== SAUSA300_1119 Uncharacterized protein SAUSA300_1119 in Staphylococcus aureus ==

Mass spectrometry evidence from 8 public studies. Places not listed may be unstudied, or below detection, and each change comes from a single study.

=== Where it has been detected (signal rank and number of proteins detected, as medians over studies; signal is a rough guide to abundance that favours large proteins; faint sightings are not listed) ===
cultured cells	no. 230 of 1400 (7 studies, 190 to 340)

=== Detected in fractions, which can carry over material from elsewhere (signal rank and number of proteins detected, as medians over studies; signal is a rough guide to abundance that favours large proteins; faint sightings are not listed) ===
cultured cells, cell surface	no. 150 of 560 (1 study)
cultured cells, culture medium	no. 340 of 1400 (1 study)

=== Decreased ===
secreted proteins from Staphylococcus aureus USA300 LAC cultures grown in TSB; 6 h vs 3 h of growth: 3.2x (n=4)
secreted proteins from Staphylococcus aureus USA300 LAC cultures grown in TSB; 16 h vs 3 h of growth: 7.2x (n=4)